# MMUT, Methylmalonyl-CoA mutase, mitochondrial, Homo sapiens [P22033] (entries 1 to 284 of 853)

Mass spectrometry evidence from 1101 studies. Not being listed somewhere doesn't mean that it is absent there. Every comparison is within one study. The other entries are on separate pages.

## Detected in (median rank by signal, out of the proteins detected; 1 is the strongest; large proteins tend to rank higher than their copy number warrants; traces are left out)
• liver spheroids — #140 of 3700 (2 studies, 120 to 160)
• primary hepatocytes — #230 of 4900 (3 studies, 200 to 330)
• hepatocytes — #240 of 3500 (7 studies, 130 to 460)
• liver — #300 of 4700 (20 studies, middle half 240 to 420)
• kidney tubulointerstitium — #410 of 6800 (1 study)
• hepatocyte spheroids — #290 of 3200 (3 studies, 240 to 330)
• right atrium — #390 of 5200 (2 studies, 280 to 500)
• kidney cortex — #380 of 4600 (2 studies, 340 to 420)
• differentiated neural progenitor cells — #460 of 5900 (1 study)
• pancreatic neuroendocrine neoplasm — #520 of 7000 (1 study)
• JJN-3 cells — #630 of 8400 (1 study)
• proximal tubular epithelial cells — #560 of 6400 (1 study)
• cardiac microtissue — #420 of 3300 (1 study)
• UPMM2 cells — #410 of 3000 (1 study)
• choroid plexus organoids — #600 of 6300 (1 study)
• retinal pigment epithelium — #650 of 7100 (1 study)
• UPMM3 cells — #440 of 3200 (1 study)
• left atrium — #570 of 5300 (1 study)
• TT cells — #710 of 8100 (1 study)
• prefrontal cortex — #750 of 8500 (1 study)
• metastatic pancreatic ductal adenocarcinoma tumor — #690 of 7000 (1 study)
• mature monocyte-derived dendritic cells — #530 of 3800 (1 study)
• RC-K8 cells — #770 of 7800 (1 study)
• monocyte-derived mature dendritic cells — #540 of 3900 (1 study)
• OCI-Ly1 cells — #780 of 7900 (1 study)
• occipital artery — #570 of 4200 (1 study)
• oocytes — #380 of 1900 (1 study)
• monocyte-derived mature dendritic cells (Homo sapiens with Human alphaherpesvirus 1) — #560 of 3900 (1 study)
• NCI-H929 cells — #820 of 8500 (1 study)
• mammary epithelial and breast cancer cell lines — #600 of 4300 (1 study)
• heart left ventricle — #610 of 4300 (4 studies, 420 to 730)
• glioma stem cells — #780 of 7000 (3 studies, 730 to 2000)
• HepaRG cells — #440 of 2200 (3 studies, 380 to 550)
• adipocytes — #570 of 3700 (2 studies, 270 to 880)
• mature monocyte-derived dendritic cells (Homo sapiens with human herpesvirus 1) — #590 of 3800 (1 study)
• temporal artery — #620 of 4200 (1 study)
• SaOS-2 cells — #710 of 5400 (2 studies, 210 to 1200)
• valve interstitial cells — #860 of 7600 (1 study)
• mature monocyte-derived dendritic cells (Homo sapiens with human herpesvirus 2) — #620 of 3800 (1 study)
• Huh7 cells (Homo sapiens with MERS coronavirus) — #830 of 6900 (1 study)
• iPSC-derived neural cells — #930 of 8300 (1 study)
• iPSC-derived neuronal cells — #900 of 7600 (1 study)
• left ventricle — #740 of 5000 (5 studies, 450 to 890)
• KMS-34 cells — #720 of 4700 (1 study)
• myospheres — #520 of 2500 (1 study)
• astrocytes (Homo sapiens with Human immunodeficiency virus 1 with Severe acute respiratory syndrome coronavirus 2) — #790 of 5600 (1 study)
• Expi293F cells — #620 of 3400 (1 study)
• MCF7 and T47D cells — #930 of 7400 (1 study)
• Huh7 cells (Homo sapiens with Severe acute respiratory syndrome coronavirus 2) — #970 of 7600 (1 study)
• WaGa cells (Homo sapiens with Merkel cell polyomavirus) — #720 of 4200 (1 study)
• LNCaP AI cells — #910 of 6700 (1 study)
• jejunal enterocytes — #870 of 6200 (1 study)
• glioblastoma stem cells — #610 of 2900 (2 studies, 350 to 860)
• prostate tumor orthograft (Homo sapiens with Mus musculus) — #610 of 3000 (1 study)
• MDA-MB-468 cells — #900 of 6200 (4 studies, 660 to 1000)
• kidney — #640 of 3100 (8 studies, middle half 550 to 880)
• MEL202 R625G-DEG cells — #1000 of 7900 (1 study)
• astrocytes (Homo sapiens with Severe acute respiratory syndrome coronavirus 2) — #880 of 5600 (1 study)
• ABC-1 cells — #680 of 3300 (1 study)
• brown adipocytes — #660 of 3100 (1 study)
• prostate cancer organoids — #1000 of 7100 (1 study)
• Hep3B2.1-7 cells — #970 of 6600 (1 study)
• Huh7 cells (Homo sapiens with SARS coronavirus) — #960 of 6500 (1 study)
• N/TERT-1 keratinocytes — #1000 of 6900 (1 study)
• nasal epithelium ALI culture (Homo sapiens with Severe acute respiratory syndrome coronavirus 2) — #800 of 4300 (1 study)
• 2-cell embryo — #960 of 6100 (1 study)
• germinal vesicle oocytes — #960 of 6000 (1 study)
• Ewing sarcoma xenograft tumors (Homo sapiens with Mus musculus) — #940 of 5600 (1 study)
• skeletal muscle myotubes — #740 of 3400 (2 studies, 700 to 780)
• ovarian clear cell carcinoma cells — #990 of 6100 (1 study)
• nasal epithelium ALI culture — #840 of 4300 (1 study)
• left atrial appendage — #600 of 2200 (1 study)
• Hs 578T cells — #970 of 5600 (2 studies, 970 to 980)
• subcutaneous adipose tissue — #810 of 3900 (3 studies, 700 to 2500)
• monocyte-derived mature dendritic cells (Homo sapiens with Human alphaherpesvirus 2) — #810 of 3900 (1 study)
• Merkel cell carcinoma xenograft tumor (Homo sapiens with Mus musculus) — #1400 of 11000 (1 study)
• 1BR3-hTERT cells — #1100 of 7400 (1 study)
• 293T cells — #1100 of 7600 (1 study)
• 293T cells (Homo sapiens with Severe acute respiratory syndrome coronavirus 2) — #1200 of 7600 (1 study)
• colon goblet cells — #1100 of 6800 (1 study)
• Flp-In T-REx 293 cells — #1300 of 8300 (1 study)
• U-87 MG cells — #1200 of 7400 (3 studies, 1000 to 1200)
• right ventricle myocardium — #720 of 2600 (1 study)
• kidney tubules — #1000 of 5000 (1 study)
• NCI-H660 cells — #1400 of 9500 (1 study)
• ileal surface epithelium — #470 of 1100 (1 study)
• colon organoids — #1100 of 5400 (2 studies, 630 to 1500)
• transplanted colon organoids — #1000 of 4700 (1 study)
• PeTa cells — #890 of 3700 (1 study)
• pancreatic β-like cell spheroids — #720 of 2400 (1 study)
• premotor cortex — #920 of 3700 (1 study)
• adrenal gland — #1200 of 6300 (3 studies, 1100 to 1500)
• KYSE-270 cells — #1400 of 8300 (1 study)
• LNCaP cells — #1200 of 6000 (7 studies, 440 to 1600)
• astrocytes — #970 of 4000 (2 studies, 860 to 1100)
• COR-L24 cells — #1400 of 8500 (1 study)
• fibroblasts (Homo sapiens with Human betaherpesvirus 5) — #1300 of 6900 (1 study)
• HFFF2 cells — #1300 of 6700 (1 study)
• lymphoma cell lines — #1500 of 9100 (1 study)
• intestinal organoid monolayers (Homo sapiens with microbial community) — #1200 of 6300 (1 study)
• DKFZ-BT66 cells — #1200 of 5700 (1 study)
• LS180 cells — #1600 of 11000 (1 study)
• right atrial appendage — #990 of 3900 (1 study)
• 92-1 cells — #860 of 2900 (1 study)
• cortical organoids — #1100 of 4900 (4 studies, 670 to 1200)
• breast cell lines — #770 of 2300 (1 study)
• HepG2 cells — #1200 of 6200 (19 studies, middle half 1000 to 1900)
• bone marrow stromal stem cells — #970 of 3700 (1 study)
• craniopharyngioma — #960 of 3600 (1 study)
• KM12L4a cells — #1200 of 5600 (1 study)
• bone marrow plasma cells — #1100 of 4900 (2 studies, 1000 to 1200)
• KM12 cells — #1200 of 5500 (2 studies, 560 to 1800)
• stem cell-derived islets — #1100 of 4700 (1 study)
• pericytes — #1300 of 6500 (1 study)
• RERF-LC-KJ cells — #940 of 3300 (1 study)
• stem cell-derived cerebral organoids — #1200 of 5600 (1 study)
• Calu-3 cells — #1400 of 7400 (2 studies, 880 to 2000)
• BT-474 cells — #1300 of 5800 (4 studies, 510 to 1700)
• iPSC-derived astrocytes (Homo sapiens with JC polyomavirus) — #1500 of 7600 (1 study)
• iPSC-derived astrocytes — #1400 of 6800 (4 studies, 300 to 1900)
• embryoid bodies — #1400 of 7200 (1 study)
• intestinal epithelial cell monolayers — #1200 of 5500 (1 study)
• nasal mucosa — #1100 of 4000 (1 study)
• soleus muscle — #1200 of 4700 (2 studies, 1100 to 1300)
• prostate cancer cells — #1400 of 7100 (3 studies, 520 to 1900)
• skin tumor — #1400 of 6500 (1 study)
• iPSC-derived retinal pigment epithelium — #1500 of 7600 (1 study)
• cerebral organoids — #1300 of 5700 (8 studies, middle half 1100 to 1800)
• lentoid bodies — #1600 of 8700 (1 study)
• left ventricle myocardium — #900 of 2700 (2 studies, 690 to 1100)
• GP2d cells — #1400 of 6200 (1 study)
• tumor — #1400 of 6200 (1 study)
• HPAC cells — #1400 of 6100 (1 study)
• dermal microvascular endothelial cells — #1400 of 6700 (2 studies, 1100 to 1800)
• U251 cells — #1300 of 5400 (3 studies, 1200 to 1400)
• jejunal mucosa — #1400 of 6400 (1 study)
• OVSAHO cells — #1200 of 5000 (1 study)
• myocardium — #940 of 2800 (1 study)
• cultured adipocytes — #1400 of 6000 (1 study)
• glioblastoma cells — #1300 of 5400 (4 studies, 860 to 2300)
• K029A cells — #1500 of 6600 (1 study)
• SNU-423 cells — #1500 of 6600 (1 study)
• 3D bone model — #1000 of 3300 (1 study)
• CD4+CCR6+ T cells — #1300 of 5000 (1 study)
• OKF6/TERT1 cells — #1200 of 4100 (1 study)
• 22Rv1 cells — #1300 of 5200 (7 studies, 900 to 2400)
• pancreatic stellate cells — #1200 of 4200 (1 study)
• synovial membrane — #1500 of 7000 (1 study)
• T-ALL cells — #1600 of 7500 (1 study)
• HFFF-TERT fibroblasts (Homo sapiens with Human betaherpesvirus 5) — #1500 of 7000 (2 studies, 1200 to 1900)
• endometrium — #1200 of 4000 (1 study)
• pleura — #1400 of 5500 (1 study)
• GAMG cells — #1600 of 7000 (2 studies, 1400 to 1700)
• blastocyst — #1400 of 5800 (1 study)
• CD8+ CAR-T cells — #1500 of 6400 (1 study)
• VCaP cells — #1500 of 6300 (2 studies)
• iPSC-derived cardiac cells — #1500 of 6800 (1 study)
• cerebellum — #1100 of 3700 (5 studies, 950 to 2300)
• exocrine pancreas — #1400 of 5800 (2 studies, 860 to 2000)
• A431 cells — #1700 of 7900 (3 studies, 1500 to 1900)
• HFFF2 cells (Homo sapiens with Human betaherpesvirus 5) — #1600 of 6800 (1 study)
• OMM2.3 cells — #1100 of 3300 (1 study)
• HSMM-C3 cells — #1200 of 4100 (1 study)
• Calu-3 cells (Homo sapiens with Severe acute respiratory syndrome coronavirus 2) — #1600 of 7400 (4 studies, 970 to 2400)
• NB1 cells — #1800 of 8300 (2 studies, 1000 to 2500)
• diffuse intrinsic pontine glioma cells — #980 of 2600 (1 study)
• meninges — #950 of 2400 (1 study)
• EGI-1 cells — #1500 of 5800 (1 study)
• neural stem cells — #1800 of 8400 (2 studies, 1300 to 2200)
• synovial fibroblasts — #1500 of 6000 (1 study)
• iPSC-derived microglia — #1600 of 6500 (3 studies, 1300 to 1900)
• SCC-25 cells — #1100 of 3300 (1 study)
• A673 cells — #1500 of 5900 (2 studies, 1200 to 1900)
• iPSC-derived cortical neurons — #1500 of 5500 (2 studies, 750 to 2200)
• THP-1 macrophages (Homo sapiens with Vaccinia virus) — #1700 of 7200 (1 study)
• anterior lens capsule — #1500 of 5500 (1 study)
• cerebral cortex — #1500 of 5500 (4 studies, 1200 to 3100)
• pericytes (Homo sapiens with Human immunodeficiency virus 1 with Severe acute respiratory syndrome coronavirus 2) — #1600 of 6500 (1 study)
• medulloblastoma — #1800 of 7700 (2 studies, 1600 to 1900)
• pericytes (Homo sapiens with Severe acute respiratory syndrome coronavirus 2) — #1600 of 6500 (1 study)
• CD4+ T cells — #1800 of 7700 (3 studies, 1600 to 1800)
• liver metastasis — #1700 of 7000 (1 study)
• KBM-7 cells — #1800 of 7500 (1 study)
• HEK293 Flp-In cells — #1900 of 8400 (1 study)
• iPSC-derived endothelial cells — #1700 of 6700 (1 study)
• testis — #1500 of 5700 (1 study)
• ileum — #1200 of 3500 (1 study)
• hESC-derived organoids — #1700 of 7200 (1 study)
• adrenal medulla — #1000 of 2400 (1 study)
• HepAD38 cells — #1400 of 4400 (1 study)
• pluripotent stem cell-derived neurons — #1300 of 4100 (1 study)
• H441 cells — #1800 of 7600 (3 studies, 1500 to 2500)
• iPSC-derived podocytes — #1200 of 3400 (1 study)
• hepatocyte-like cells — #1200 of 3300 (1 study)
• luminal progenitor cells — #1600 of 5800 (1 study)
• hippocampus — #1300 of 4200 (3 studies, 1100 to 1800)
• hepatic stellate cells — #1700 of 6400 (1 study)
• BT-549 cells — #1700 of 7000 (3 studies, 1100 to 2200)
• MEG-01 cells — #1800 of 7300 (2 studies, 1600 to 2000)
• iPSC-derived neurons — #1700 of 6800 (6 studies, 1100 to 2200)
• colorectal tumor — #1600 of 6100 (3 studies, 1300 to 2000)
• double-positive cells — #1600 of 5800 (1 study)
• hippocampal graft (Homo sapiens with Mus musculus) — #1800 of 7600 (1 study)
• lung adenocarcinoma cells — #1800 of 7100 (2 studies, 1100 to 2400)
• ERα-CALUX cells — #1500 of 4700 (1 study)
• placenta — #1100 of 2500 (1 study)
• IMR-90 cells — #1800 of 7500 (1 study)
• pheochromocytoma cells — #1300 of 3600 (1 study)
• SCC13 cells — #1400 of 4400 (1 study)
• MAST109 cells — #2000 of 8700 (1 study)
• medulloblastoma tumor — #1900 of 8300 (1 study)
• urothelial tumoroids — #1300 of 3800 (1 study)
• bladder cancer cell lines — #1500 of 4900 (1 study)
• cultured cancer cells — #2000 of 8300 (1 study)
• induced hepatocytes — #1600 of 5900 (1 study)
• cultured breast cell line — #1800 of 6900 (1 study)
• TEX cells — #1800 of 6800 (1 study)
• 1321N1 cells — #2200 of 11000 (1 study)
• patient-derived tumoroids — #1800 of 6600 (1 study)
• enteroids — #1700 of 6300 (1 study)
• iPSC-derived cardiomyocytes — #1500 of 4600 (8 studies, middle half 1300 to 1600)
• granulosa cells — #1400 of 4000 (4 studies, 960 to 2500)
• placenta barrier model — #1800 of 7000 (1 study)
• cholangiocytes — #1900 of 7500 (1 study)
• Ewing sarcoma cells — #1900 of 7300 (1 study)
• neurons — #1700 of 5800 (1 study)
• MM.1S cells — #1600 of 5600 (8 studies, middle half 1300 to 1900)
• neural progenitor cells — #1900 of 7300 (3 studies, 1200 to 2100)
• mammary xenograft tumor (Homo sapiens with Mus musculus) — #2000 of 8100 (1 study)
• differentiated neurons — #1200 of 3200 (1 study)
• mesenchymal stem cells — #1700 of 6300 (3 studies, 1300 to 2900)
• WM239A cells — #1900 of 7200 (1 study)
• frontal cortex — #1400 of 3900 (4 studies, 1300 to 1500)
• MOLT-4 cells — #1700 of 5600 (2 studies, 1600 to 1700)
• substantia nigra — #1600 of 5000 (2 studies, 1400 to 1700)
• UMRC-2 cells — #1100 of 2400 (1 study)
• breast — #1700 of 5900 (3 studies, 1100 to 2500)
• Panc 10.05 cells — #1600 of 5500 (1 study)
• skin-derived mast cells — #1400 of 4100 (1 study)
• MCF10A cells — #1700 of 6000 (8 studies, middle half 1600 to 1800)
• HT-29 cells — #2000 of 8300 (4 studies, 1800 to 2500)
• pancreas — #1600 of 5400 (4 studies, 1400 to 1800)
• HFFF-TERT fibroblasts (Homo sapiens with human cytomegalovirus) — #1700 of 5800 (1 study)
• heart — #1200 of 2800 (5 studies, 970 to 1200)
• Huh7 cells — #1900 of 7400 (9 studies, middle half 1100 to 3100)
• AML cells — #1700 of 6000 (3 studies, 970 to 1900)
• CA1 region of hippocampus — #1600 of 5300 (1 study)
• A431/CCKBR cells — #1300 of 3500 (1 study)
• pancreatic cancer cells — #1800 of 6300 (3 studies, 1100 to 2600)
• urothelial tumor cells — #1400 of 3700 (1 study)
• MCF-7 cells — #1600 of 5000 (23 studies, middle half 1200 to 2300)
• SU.86.86 cells — #2000 of 7900 (1 study)
• thyroid — #1000 of 2100 (2 studies, 920 to 1200)
• GSC456 glioblastoma stem cells — #1900 of 7000 (1 study)
• glioblastoma tumor — #1300 of 3100 (1 study)
• SNU-387 cells — #1800 of 6300 (2 studies, 600 to 3000)
• pancreatic tumor — #2100 of 8200 (2 studies, 1900 to 2300)
• H4 cells — #1600 of 5100 (1 study)
• AsPC-1 cells — #1700 of 5300 (2 studies, 1400 to 2000)
• pancreatic duct-like organoids — #1500 of 4200 (1 study)
• organotypic epidermis — #1900 of 6700 (1 study)
• midbrain organoids — #1800 of 6300 (1 study)
• temporal cortex — #1600 of 4800 (2 studies)
• brain — #1700 of 5100 (3 studies, 1500 to 2200)
• colorectal cancer organoids — #1800 of 6300 (2 studies, 840 to 2800)
• pancreatic islets — #1600 of 4700 (3 studies, 820 to 1900)
• intestine — #1200 of 2600 (1 study)
• U2OS cells — #1700 of 5400 (17 studies, middle half 1300 to 2000)
• RKO cells — #1800 of 5900 (7 studies, 1300 to 2600)
• RPMI-8226 cells — #1800 of 6200 (2 studies, 1300 to 2300)
• iPSC-derived dopaminergic neurons — #2200 of 8800 (1 study)
• honeycomb cyst airway — #1400 of 3500 (1 study)
• tubulointerstitium — #840 of 1300 (1 study)
• Mast97 cells — #2200 of 8700 (1 study)
• RH36 cells — #1500 of 4300 (1 study)
• acute myeloid leukemia cells — #1500 of 4300 (1 study)
• LGG275 astrocytoma cells — #1700 of 5300 (1 study)
• parietal cortex — #1400 of 3700 (1 study)
• SK-MEL-28 cells — #2000 of 7000 (2 studies, 1800 to 2100)
• cardiac organoids — #1700 of 5200 (2 studies)
• medulla oblongata — #1300 of 2900 (1 study)
• pancreatic stroma — #1100 of 2000 (1 study)
• OVCAR-3 cells — #2200 of 8700 (2 studies, 2000 to 2400)
• iPSC-derived midbrain progenitor cells — #1900 of 6700 (1 study)